**nadl1.2 (L1 cell adhesion molecule, paralog a) in Danio rerio**

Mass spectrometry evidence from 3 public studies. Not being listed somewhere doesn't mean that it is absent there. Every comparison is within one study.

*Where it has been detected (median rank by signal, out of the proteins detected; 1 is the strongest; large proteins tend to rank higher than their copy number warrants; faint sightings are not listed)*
• larva — rank 1900 of 6000 (1 study)
• atrium — rank 2900 of 5300 (1 study)
• larval trunk — rank 3200 of 5700 (1 study)